Danio rerio Symplekin (sympk)

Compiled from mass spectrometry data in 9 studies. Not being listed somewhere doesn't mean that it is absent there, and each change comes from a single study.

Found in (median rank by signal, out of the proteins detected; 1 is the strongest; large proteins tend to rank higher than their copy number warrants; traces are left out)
gastrointestinal tract — no. 400 of 1700 (1 study)
larva — no. 1400 of 6000 (1 study)
sperm — no. 2200 of 4700 (1 study)
liver — no. 2400 of 5200 (1 study)
PAC2 cells — no. 2800 of 6400 (1 study)
embryo — no. 2700 of 5700 (2 studies, 940 to 4500)
larval trunk — no. 3500 of 6800 (1 study)
atrium — no. 3400 of 5300 (1 study)
ventricle — no. 3400 of 5000 (1 study)